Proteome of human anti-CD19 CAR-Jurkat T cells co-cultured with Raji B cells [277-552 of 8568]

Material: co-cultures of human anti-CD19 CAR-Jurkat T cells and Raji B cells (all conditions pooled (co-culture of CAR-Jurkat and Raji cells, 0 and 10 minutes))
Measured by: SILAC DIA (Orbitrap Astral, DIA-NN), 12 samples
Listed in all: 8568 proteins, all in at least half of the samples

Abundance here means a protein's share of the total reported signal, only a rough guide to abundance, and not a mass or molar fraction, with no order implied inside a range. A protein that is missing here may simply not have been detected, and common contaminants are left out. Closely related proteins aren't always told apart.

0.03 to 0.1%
gene	protein_id
AARS1	P49588
ACADM	P11310
ACAT2	Q9BWD1
ACP1	P24666
ACTN4	O43707
ACTR3	P61158
ACTR8	Q9H981
ADH5	P11766
AHSA1	O95433
AK2	P54819
ANP32E	Q9BTT0
APEX1	P27695
ARF1	P84077
ARHGDIA	P52565
ARPC3	O15145
ARPC4	P59998
ASNS	P08243
ATP1B3	P54709
ATP5F1C	P36542
ATP5F1D	P30049
ATP5IF1	Q9UII2
ATP5ME	P56385
ATP5MF	P56134
ATP5PD	O75947
ATP5PO	P48047
B2M	P61769
BCLAF1	Q9NYF8
BIN1	O00499
BLMH	Q13867
BOLA2	Q9H3K6
BTF3	P20290
CACYBP	Q9HB71
CAD	P27708
CALM1/CALM2/CALM3	P0DP23
CAMK2G	Q13555
CAND1	Q86VP6
CANX	P27824
CAPZB	P47756
CARHSP1	Q9Y2V2
CBX3	Q13185
CCT5	P48643
CD47	Q08722
CD74	P04233
CDC123	O75794
CEPT1	Q9Y6K0
CLIC4	Q9Y696
CLTC	Q00610
CMPK1	P30085
CNBP	P62633
CNOT1	A5YKK6
COPG2	Q9UBF2
COTL1	Q14019
CSE1L	P55060
CTH	P32929
CYB5R3	P00387
CYC1	P08574
DAZAP1	Q96EP5
DDOST	P39656
DDT	P30046
DDX17	Q92841
DDX21	Q9NR30
DDX3X	O00571
DEK	P35659
DHX9	Q08211
DIP2B	Q9P265
DLGAP5	Q15398
DNAJA1	P31689
DNAJC8	O75937
DNPH1	O43598
DUT	P33316
DVL2	O14641
DYNC1H1	Q14204
EEF1D	P29692
EHD1	Q9H4M9
EHMT2	Q96KQ7
EIF2S3	P41091
EIF3C	Q99613
EIF4B	P23588
EIF4H	Q15056
EIF6	P56537
ELAVL1	Q15717
EPRS1	P07814
ESD	P10768
ETFA	P13804
ETFB	P38117
EWSR1	Q01844
FH	P07954
FKBP4	Q02790
FKBP8	Q14318
FLNA	P21333
FUBP1	Q96AE4
FUS	P35637
G6PD	P11413
GANAB	Q14697
GART	P22102
GATB	O75879
GEMIN4	P57678
GLO1	Q04760
GLRX3	O76003
GLUD1	P00367
GMPS	P49915
GNAI2	P04899
GNB2	P62879
GRHPR	Q9UBQ7
GSPT1	P15170
GSTO1	P78417
H2AC21	Q8IUE6
HADH	Q16836
HAUS3	Q68CZ6
HDAC1	Q13547
HEXB	P07686
HLA-A	P04439
HLA-DQB1	P01920
HMGA1	P17096
HNRNPA0	Q13151
HNRNPA3	P51991
HNRNPF	P52597
HSD17B10	Q99714
HSPA1A/HSPA1B	P0DMV8
HSPA4	P34932
HSPH1	Q92598
HYOU1	Q9Y4L1
IARS1	P41252
ILF3	Q12906
IMPDH2	P12268
KATNB1	Q9BVA0
KHSRP	Q92945
KPNA2	P52292
LAMP2	P13473
LARP4B	Q92615
LASP1	Q14847
LBR	Q14739
LMNB1	P20700
LRPPRC	P42704
LRRC59	Q96AG4
LRRK1	Q38SD2
LYPLA1	O75608
MACROH2A1	O75367
MAPRE1	Q15691
MARCKSL1	P49006
MAT2A	P31153
MATR3	P43243
MCM2	P49736
MCM3	P25205
MCM6	Q14566
MCM7	P33993
MRPS15	P82914
MS4A1	P11836
MTHFD1	P11586
MYO7B	Q6PIF6
MZB1	Q8WU39
NACA	E9PAV3
NAP1L1	P55209
NONO	Q15233
NOP2	P46087
NOP58	Q9Y2X3
NUDC	Q9Y266
NUTF2	P61970
OLA1	Q9NTK5
P4HB	P07237
PAFAH1B3	Q15102
PDHB	P11177
PDIA4	P13667
PFKP	Q01813
PLEK	P08567
PNP	P00491
POLD1	P28340
POLR2A	P24928
PPA2	Q9H2U2
PPIF	P30405
PPP2CA	P67775
PPP2R1A	P30153
PPP2R5E	Q16537
PRDX2	P32119
PRDX3	P30048
PRDX6	P30041
PRPF19	Q9UMS4
PRPF40A	O75400
PRPS2	P11908
PSAT1	Q9Y617
PSMA2	P25787
PSMA3	P25788
PSMA4	P25789
PSMA5	P28066
PSMA6	P60900
PSMB1	P20618
PSMB6	P28072
PSMC1	P62191
PSMC5	P62195
PSMD13	Q9UNM6
PSME2	Q9UL46
PSME3	P61289
PTBP1	P26599
RAB11B	Q15907
RAB15	P59190
RAB7A	P51149
RAC2	P15153
RAD54L2	Q9Y4B4
RALY	Q9UKM9
RBBP4	Q09028
RBBP7	Q16576
RBM3	P98179
RBM8A	Q9Y5S9
RCC2	Q9P258
RHOA	P61586
RPL18A	Q02543
RPL35A	P18077
RPN1	P04843
RPS15	P62841
RPS23	P62266
RSL1D1	O76021
RUVBL1	Q9Y265
SAR1A	Q9NR31
SARS1	P49591
SDF4	Q9BRK5
SEPTIN2	Q15019
SEPTIN6	Q14141
SEPTIN7	Q16181
SEPTIN9	Q9UHD8
SERBP1	Q8NC51
SND1	Q7KZF4
SNRNP70	P08621
SNRPB2	P08579
SNRPD1	P62314
SNRPD2	P62316
SNRPD3	P62318
SNRPE	P62304
SNRPGP15/SNRPG	A8MWD9
SNU13	P55769
SNX2	O60749
SPTAN1	Q13813
SQSTM1	Q13501
SRI	P30626
SRM	P19623
SRP72	O76094
SRP9	P49458
SRPK2	P78362
SRSF1	Q07955
SRSF2	Q01130
SRSF6	Q13247
SSB	P05455
SSBP1	Q04837
SSR1	P43307
SSRP1	Q08945
ST13	P50502
STRAP	Q9Y3F4
SUCLG2	Q96I99
SUMO2	P61956
SUPT16H	Q9Y5B9
SYNCRIP	O60506
TBCA	O75347
TCP1	P17987
TMEM109	Q9BVC6
TMPO	P42166
TOP1	P11387
TPM4	P67936
TPT1	P13693
TRA2B	P62995
TRIM28	Q13263
TXNRD1	Q16881
U2AF1	Q01081
U2AF2	P26368
U2SURP	O15042
UBE2I	P63279
UBE2L3	P68036
UBE2V1	Q13404
UBE2V2	Q15819
UQCRFS1	P47985
USP14	P54578
VAT1	Q99536
VDAC3	Q9Y277
WARS1	P23381
WDR74	Q6RFH5
YBX3	P16989
YME1L1	Q96TA2
ZNF324	O75467